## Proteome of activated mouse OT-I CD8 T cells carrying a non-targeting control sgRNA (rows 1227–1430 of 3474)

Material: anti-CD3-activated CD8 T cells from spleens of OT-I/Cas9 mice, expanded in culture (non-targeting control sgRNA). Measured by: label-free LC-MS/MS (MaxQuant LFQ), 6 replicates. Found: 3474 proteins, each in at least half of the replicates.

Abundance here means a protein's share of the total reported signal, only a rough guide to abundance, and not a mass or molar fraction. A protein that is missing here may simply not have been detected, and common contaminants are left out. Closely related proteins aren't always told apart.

1227. Polr2l (DNA-directed RNA polymerases I, II, and III subunit RPABC5) [P62876] | 0.012%
1228. Igf2r (Cation-independent mannose-6-phosphate receptor) [Q07113] | 0.012%
1229. Aatf (Protein AATF) [Q9JKX4] | 0.012%
1230. Eif2d (Eukaryotic translation initiation factor 2D) [Q61211] | 0.012%
1231. Impa1 (Inositol monophosphatase 1) [O55023] | 0.011%
1232. Usp14 (Ubiquitin carboxyl-terminal hydrolase 14) [Q9JMA1] | 0.011%
1233. Ndufs8 (NADH dehydrogenase [ubiquinone] iron-sulfur protein 8, mitochondrial) [Q8K3J1] | 0.011%
1234. Aaas (Aladin) [P58742] | 0.011%
1235. Gsn (Gelsolin) [P13020] | 0.011%
1236. Unc13d (Protein unc-13 homolog D) [B2RUP2] | 0.011%
1237. Kpna4 (Importin subunit alpha-3) [O35343] | 0.011%
1238. Ddb1 (DNA damage-binding protein 1) [Q3U1J4] | 0.011%
1239. Eif3l (Eukaryotic translation initiation factor 3 subunit L) [Q8QZY1] | 0.011%
1240. Ndufa5 (NADH dehydrogenase [ubiquinone] 1 alpha subcomplex subunit 5) [Q9CPP6] | 0.011%
1241. Plaa (Phospholipase A-2-activating protein) [P27612] | 0.011%
1242. Brk1 (Protein BRICK1) [Q91VR8] | 0.011%
1243. Zc3h15 (Zinc finger CCCH domain-containing protein 15) [Q3TIV5] | 0.011%
1244. Uchl1 (Ubiquitin carboxyl-terminal hydrolase isozyme L1) [Q9R0P9] | 0.011%
1245. Cdk2ap1/Cdk2ap2 (Cyclin-dependent kinase 2-associated protein 1) [O35207] | 0.011%
1246. Echs1 (Enoyl-CoA hydratase, mitochondrial) [Q8BH95] | 0.011%
1247. Ndufb4 (NADH dehydrogenase [ubiquinone] 1 beta subcomplex subunit 4) [Q9CQC7] | 0.011%
1248. Stk26 (Serine/threonine-protein kinase 26) [Q99JT2] | 0.011%
1249. Gpx1 (Glutathione peroxidase 1) [P11352] | 0.011%
1250. Ndufb10 (NADH dehydrogenase [ubiquinone] 1 beta subcomplex subunit 10) [Q9DCS9] | 0.011%
1251. Gatd3 (Glutamine amidotransferase-like class 1 domain-containing protein 3, mitochondrial) [Q9D172] | 0.011%
1252. Ccar1 (Cell division cycle and apoptosis regulator protein 1) [Q8CH18] | 0.011%
1253. Ptpn18 (Tyrosine-protein phosphatase non-receptor type 18) [Q61152] | 0.011%
1254. Shmt1 (Serine hydroxymethyltransferase, cytosolic) [P50431] | 0.011%
1255. Tbl2 (Transducin beta-like protein 2) [Q9R099] | 0.011%
1256. Otub1 (Ubiquitin thioesterase OTUB1) [Q7TQI3] | 0.011%
1257. Aip (AH receptor-interacting protein) [O08915] | 0.011%
1258. Trmt6 (tRNA (adenine(58)-N(1))-methyltransferase non-catalytic subunit TRM6) [Q8CE96] | 0.011%
1259. Bin1 (Myc box-dependent-interacting protein 1) [O08539] | 0.011%
1260. Lamtor5 (Ragulator complex protein LAMTOR5) [Q9D1L9] | 0.011%
1261. Cd3g (T-cell surface glycoprotein CD3 gamma chain) [P11942] | 0.011%
1262. Scp2 (Sterol carrier protein 2) [P32020] | 0.011%
1263. Cstb (Cystatin-B) [Q62426] | 0.011%
1264. Lig1 (DNA ligase 1) [P37913] | 0.011%
1265. Nup133 (Nuclear pore complex protein Nup133) [Q8R0G9] | 0.011%
1266. Ccdc47 (PAT complex subunit CCDC47) [Q9D024] | 0.011%
1267. Ppp5c (Serine/threonine-protein phosphatase 5) [Q60676] | 0.011%
1268. Akr1a1 (Aldo-keto reductase family 1 member A1) [Q9JII6] | 0.011%
1269. Dync1h1 (Cytoplasmic dynein 1 heavy chain 1) [Q9JHU4] | 0.011%
1270. Nup50 (Nuclear pore complex protein Nup50) [Q9JIH2] | 0.011%
1271. Ctla2a (Protein CTLA-2-alpha) [P12399] | 0.011%
1272. Hibadh (3-hydroxyisobutyrate dehydrogenase, mitochondrial) [Q99L13] | 0.011%
1273. Psmb9 (Proteasome subunit beta type-9) [P28076] | 0.011%, found in 5 of 6
1274. Vps4b (Vacuolar protein sorting-associated protein 4B) [P46467] | 0.011%
1275. Znf638 (Zinc finger protein 638) [Q61464] | 0.011%
1276. Rpa3 (Replication protein A 14 kDa subunit) [Q9CQ71] | 0.011%
1277. Mycbp (c-Myc-binding protein) [Q9EQS3] | 0.011%
1278. Sf3b6 (Splicing factor 3B subunit 6) [P59708] | 0.011%
1279. Utp14a (U3 small nucleolar RNA-associated protein 14 homolog A) [Q640M1] | 0.011%
1280. Txndc12 (Thioredoxin domain-containing protein 12) [Q9CQU0] | 0.011%
1281. Polr2b (DNA-directed RNA polymerase II subunit RPB2) [Q8CFI7] | 0.011%
1282. Srpk1 (SRSF protein kinase 1) [O70551] | 0.011%
1283. Mta1 (Metastasis-associated protein MTA1) [Q8K4B0] | 0.011%
1284. Armc6 (Armadillo repeat-containing protein 6) [Q8BNU0] | 0.011%
1285. Ncapd2 (Condensin complex subunit 1) [Q8K2Z4] | 0.011%
1286. Spen (Msx2-interacting protein) [Q62504] | 0.011%, found in 5 of 6
1287. Szrd1 (SUZ RNA-binding domain-containing) [Q6NXN1] | 0.011%
1288. Rpf2 (Ribosome production factor 2 homolog) [Q9JJ80] | 0.011%
1289. Nop14 (Nucleolar protein 14) [Q8R3N1] | 0.011%
1290. Cth (Cystathionine gamma-lyase) [Q8VCN5] | 0.011%
1291. Prpf4 (U4/U6 small nuclear ribonucleoprotein Prp4) [Q9DAW6] | 0.011%
1292. Ifitm3 (Interferon-induced transmembrane protein 3) [Q9CQW9] | 0.011%
1293. Nfu1 (NFU1 iron-sulfur cluster scaffold homolog, mitochondrial) [Q9QZ23] | 0.011%
1294. Nup35 (Nucleoporin NUP35) [Q8R4R6] | 0.011%
1295. Actr1a (Alpha-centractin) [P61164] | 0.011%
1296. Ppil1 (Peptidyl-prolyl cis-trans isomerase-like 1) [Q9D0W5] | 0.011%
1297. Dstn (Destrin) [Q9R0P5] | 0.011%
1298. Psmd12 (26S proteasome non-ATPase regulatory subunit 12) [Q9D8W5] | 0.011%
1299. Timm23 (Mitochondrial import inner membrane translocase subunit Tim23) [Q9WTQ8] | 0.011%
1300. Apbb1ip (Amyloid beta A4 precursor protein-binding family B member 1-interacting protein) [Q8R5A3] | 0.011%
1301. Tcerg1 (Transcription elongation regulator 1) [Q8CGF7] | 0.011%
1302. Rfc4 (Replication factor C subunit 4) [Q99J62] | 0.011%
1303. Sucla2 (Succinate--CoA ligase [ADP-forming] subunit beta, mitochondrial) [Q9Z2I9] | 0.011%
1304. Nat10 (RNA cytidine acetyltransferase) [Q8K224] | 0.011%
1305. Pafah1b1 (Platelet-activating factor acetylhydrolase IB subunit beta) [P63005] | 0.011%
1306. Nudt21 (Cleavage and polyadenylation specificity factor subunit 5) [Q9CQF3] | 0.011%
1307. Ifi35 (Interferon-induced 35 kDa protein homolog) [Q9D8C4] | 0.011%
1308. Tars1 (Threonine--tRNA ligase 1, cytoplasmic) [Q9D0R2] | 0.011%
1309. Rasal3 (RAS protein activator like-3) [Q8C2K5] | 0.011%
1310. Sun2 (SUN domain-containing protein 2) [Q8BJS4] | 0.011%
1311. Rrp7a (Ribosomal RNA-processing protein 7 homolog A) [Q9D1C9] | 0.011%
1312. Ttc4 (Tetratricopeptide repeat protein 4) [Q8R3H9] | 0.011%, found in 3 of 6
1313. FAM120A (Constitutive coactivator of PPAR-gamma-like protein 1) [Q6A0A9] | 0.011%
1314. Rrp1 (Ribosomal RNA processing protein 1 homolog A) [P56183] | 0.011%, found in 5 of 6
1315. Mrpl50 (Large ribosomal subunit protein mL50) [Q8VDT9] | 0.011%, found in 5 of 6
1316. Ilkap (Integrin-linked kinase-associated serine/threonine phosphatase 2C) [Q8R0F6] | 0.01%
1317. Coro7 (Coronin-7) [Q9D2V7] | 0.01%
1318. Pum1 (Pumilio homolog 1) [Q80U78] | 0.01%
1319. Adss2 (Adenylosuccinate synthetase isozyme 2) [P46664] | 0.01%
1320. Rab8b (Ras-related protein Rab-8B) [P61028] | 0.01%
1321. Ehd1 (EH domain-containing protein 1) [Q9WVK4] | 0.01%
1322. Pgam5 (Serine/threonine-protein phosphatase PGAM5, mitochondrial) [Q8BX10] | 0.01%
1323. Pstpip1 (Proline-serine-threonine phosphatase-interacting protein 1) [P97814] | 0.01%
1324. Usp39 (Ubiquitin carboxyl-terminal hydrolase 39) [Q3TIX9] | 0.01%
1325. Ipo4 (Importin-4) [Q8VI75] | 0.01%
1326. Mapk1 (Mitogen-activated protein kinase 1) [P63085] | 0.01%
1327. Rras2 (Ras-related protein R-Ras2) [P62071] | 0.01%
1328. Dnajc2 (DnaJ homolog subfamily C member 2) [P54103] | 0.01%
1329. G6pdx (Glucose-6-phosphate 1-dehydrogenase X) [Q00612] | 0.01%
1330. Ctps1 (CTP synthase 1) [P70698] | 0.01%
1331. Zc3hav1 (Zinc finger CCCH-type antiviral protein 1) [Q3UPF5] | 0.01%
1332. Ankrd17 (Ankyrin repeat domain-containing protein 17) [Q99NH0] | 0.01%
1333. Brd7 (Bromodomain-containing protein 7) [O88665] | 0.01%, found in 3 of 6
1334. Wbp11 (WW domain-binding protein 11) [Q923D5] | 0.01%
1335. Zpr1 (Zinc finger protein ZPR1) [Q62384] | 0.01%
1336. Nup62 (Nuclear pore glycoprotein p62) [Q63850] | 0.01%
1337. Dnm2 (Dynamin-2) [P39054] | 0.01%
1338. Copz1 (Coatomer subunit zeta-1) [P61924] | 0.01%
1339. Mrpl43 (Large ribosomal subunit protein mL43) [Q99N89] | 0.01%
1340. Eea1 (Early endosome antigen 1) [Q8BL66] | 0.01%
1341. Lrpprc (Leucine-rich PPR motif-containing protein, mitochondrial) [Q6PB66] | 0.01%
1342. Cd3e (T-cell surface glycoprotein CD3 epsilon chain) [P22646] | 0.01%
1343. Anxa4 (Annexin A4) [P97429] | 0.01%
1344. Tial1 (Nucleolysin TIAR) [P70318] | 0.01%
1345. Mob1b/Mob1a (MOB kinase activator 1B) [Q8BPB0] | 0.01%
1346. Raver1 (Ribonucleoprotein PTB-binding 1) [Q9CW46] | 0.01%
1347. Polr1c (DNA-directed RNA polymerases I and III subunit RPAC1) [P52432] | 0.01%
1348. Xpo1 (Exportin-1) [Q6P5F9] | 0.01%
1349. Pygb (Glycogen phosphorylase, brain form) [Q8CI94] | 0.01%
1350. Cd8b (T-cell surface glycoprotein CD8 beta chain) [P10300] | 0.01%
1351. Rap1gds1 (Rap1 GTPase-GDP dissociation stimulator 1) [E9Q912] | 0.01%
1352. Txndc5 (Thioredoxin domain-containing protein 5) [Q91W90] | 0.01%
1353. Snrpc (U1 small nuclear ribonucleoprotein C) [Q62241] | 0.01%
1354. Prp4k (Serine/threonine-protein kinase PRP4 homolog) [Q61136] | 0.01%
1355. Ecpas (Proteasome adapter and scaffold protein ECM29) [Q6PDI5] | 0.01%
1356. Tsr1 (Pre-rRNA-processing protein TSR1 homolog) [Q5SWD9] | 0.01%
1357. Imp3 (U3 small nucleolar ribonucleoprotein protein IMP3) [Q921Y2] | 0.01%
1358. Vrk1 (Serine/threonine-protein kinase VRK1) [Q80X41] | 0.01%
1359. Mix23 (Protein MIX23) [Q8R3Q6] | 0.01%
1360. Itpa (Inosine triphosphate pyrophosphatase) [Q9D892] | 0.01%
1361. Ndufa10 (NADH dehydrogenase [ubiquinone] 1 alpha subcomplex subunit 10, mitochondrial) [Q99LC3] | 0.01%
1362. Ndufs7 (NADH dehydrogenase [ubiquinone] iron-sulfur protein 7, mitochondrial) [Q9DC70] | 0.01%
1363. Arpc5l (Actin-related protein 2/3 complex subunit 5-like protein) [Q9D898] | 0.01%
1364. Ctcf (Transcriptional repressor CTCF) [Q61164] | 0.01%
1365. Smchd1 (Structural maintenance of chromosomes flexible hinge domain-containing protein 1) [Q6P5D8] | 0.01%
1366. Mogs (Mannosyl-oligosaccharide glucosidase) [Q80UM7] | 0.01%
1367. Prpsap1 (Phosphoribosyl pyrophosphate synthase-associated protein 1) [Q9D0M1] | 0.01%
1368. Srpra (Signal recognition particle receptor subunit alpha) [Q9DBG7] | 0.01%
1369. Lss (Lanosterol synthase) [Q8BLN5] | 0.01%
1370. Dock10 (Dedicator of cytokinesis protein 10) [Q8BZN6] | 0.01%
1371. Dpp3 (Dipeptidyl peptidase 3) [Q99KK7] | 0.01%
1372. Dnttip2 (Deoxynucleotidyltransferase terminal-interacting protein 2) [Q8R2M2] | 0.01%
1373. Ppp1r7 (Protein phosphatase 1 regulatory subunit 7) [Q3UM45] | 0.01%
1374. Utp4 (U3 small nucleolar RNA-associated protein 4 homolog) [Q8R2N2] | 0.01%
1375. Stk24 (Serine/threonine-protein kinase 24) [Q99KH8] | 0.01%
1376. Cdkn2a (Tumor suppressor ARF) [Q64364] | 0.01%
1377. Atp2b4 (Plasma membrane calcium-transporting ATPase 4) [Q6Q477] | 0.01%, found in 5 of 6
1378. Rbm28 (RNA-binding protein 28) [Q8CGC6] | 0.01%
1379. Ppp1r18 (Phostensin) [Q8BQ30] | 0.01%
1380. Pold1 (DNA polymerase delta catalytic subunit) [P52431] | 0.01%
1381. Snrpa (U1 small nuclear ribonucleoprotein A) [Q62189] | 0.01%
1382. Gmppb (Mannose-1-phosphate guanylyltransferase catalytic subunit beta) [Q8BTZ7] | 0.0099%
1383. Myh14 (Myosin-14) [Q6URW6] | 0.0099%, found in 5 of 6
1384. Prkdc (DNA-dependent protein kinase catalytic subunit) [P97313] | 0.0099%
1385. Prkar2a (cAMP-dependent protein kinase type II-alpha regulatory subunit) [P12367] | 0.0099%
1386. Fkbp5 (Peptidyl-prolyl cis-trans isomerase FKBP5) [Q64378] | 0.0099%
1387. Kif5b (Kinesin-1 heavy chain) [Q61768] | 0.0099%
1388. Hsd17b4 (Peroxisomal multifunctional enzyme type 2) [P51660] | 0.0099%
1389. Stk4 (Serine/threonine-protein kinase 4) [Q9JI11] | 0.0099%
1390. Asns (Asparagine synthetase [glutamine-hydrolyzing]) [Q61024] | 0.0099%
1391. Cisd1 (CDGSH iron-sulfur domain-containing protein 1) [Q91WS0] | 0.0099%
1392. Mfap1b/Mfap1a (Microfibrillar-associated protein 1B) [C0HKD9] | 0.0099%
1393. Smarcc1 (SWI/SNF complex subunit SMARCC1) [P97496] | 0.0098%
1394. Ndufv2 (NADH dehydrogenase [ubiquinone] flavoprotein 2, mitochondrial) [Q9D6J6] | 0.0098%
1395. Casp8 (Caspase-8) [O89110] | 0.0098%
1396. Arhgef2 (Rho guanine nucleotide exchange factor 2) [Q60875] | 0.0098%
1397. Ubxn1 (UBX domain-containing protein 1) [Q922Y1] | 0.0098%
1398. Bag6 (Large proline-rich protein BAG6) [Q9Z1R2] | 0.0098%
1399. Tbce (Tubulin-specific chaperone E) [Q8CIV8] | 0.0098%
1400. Exosc6 (Exosome complex component MTR3) [Q8BTW3] | 0.0098%
1401. Pml (Protein PML) [Q60953] | 0.0098%
1402. Prpf6 (Pre-mRNA-processing factor 6) [Q91YR7] | 0.0098%
1403. Ndufa13 (NADH dehydrogenase [ubiquinone] 1 alpha subcomplex subunit 13) [Q9ERS2] | 0.0097%
1404. Dnajb1 (DnaJ homolog subfamily B member 1) [Q9QYJ3] | 0.0097%
1405. Sgta (Small glutamine-rich tetratricopeptide repeat-containing protein alpha) [Q8BJU0] | 0.0097%
1406. Arrb2 (Beta-arrestin-2) [Q91YI4] | 0.0097%
1407. Cars1 (Cysteine--tRNA ligase, cytoplasmic) [Q9ER72] | 0.0097%
1408. Tax1bp1 (Tax1-binding protein 1 homolog) [Q3UKC1] | 0.0097%
1409. Copb2 (Coatomer subunit beta') [O55029] | 0.0096%
1410. Lrrc47 (Leucine-rich repeat-containing protein 47) [Q505F5] | 0.0096%
1411. Sec23b (Protein transport protein Sec23B) [Q9D662] | 0.0096%
1412. Sipa1 (Signal-induced proliferation-associated protein 1) [P46062] | 0.0096%
1413. Ddx42 (ATP-dependent RNA helicase DDX42) [Q810A7] | 0.0096%
1414. Nadk (NAD kinase) [P58058] | 0.0096%, found in 3 of 6
1415. Ccdc9 (Coiled-coil domain-containing protein 9) [Q8VC31] | 0.0096%, found in 5 of 6
1416. Gmds (GDP-mannose 4,6 dehydratase) [Q8K0C9] | 0.0095%
1417. Naa10 (N-alpha-acetyltransferase 10) [Q9QY36] | 0.0095%
1418. Ciapin1 (Anamorsin) [Q8WTY4] | 0.0095%
1419. Ncaph (Condensin complex subunit 2) [Q8C156] | 0.0095%
1420. Irgm1 (Immunity-related GTPase family M protein 1) [Q60766] | 0.0095%
1421. Man2b2 (Epididymis-specific alpha-mannosidase) [O54782] | 0.0095%
1422. Gnas (Guanine nucleotide-binding protein G(s) subunit alpha isoforms XLas) [Q6R0H7] | 0.0095%
1423. Gbp5 (Guanylate-binding protein 5) [Q8CFB4] | 0.0095%
1424. Ppp6c (Serine/threonine-protein phosphatase 6 catalytic subunit) [Q9CQR6] | 0.0095%
1425. Ube2k (Ubiquitin-conjugating enzyme E2 K) [P61087] | 0.0095%
1426. Psmd5 (26S proteasome non-ATPase regulatory subunit 5) [Q8BJY1] | 0.0095%
1427. Trim25 (E3 ubiquitin/ISG15 ligase TRIM25) [Q61510] | 0.0095%
1428. Esf1 (ESF1 homolog) [Q3V1V3] | 0.0095%
1429. Stx12 (Syntaxin-12) [Q9ER00] | 0.0094%
1430. Smarce1 (SWI/SNF-related matrix-associated actin-dependent regulator of chromatin subfamily E member 1) [O54941] | 0.0094%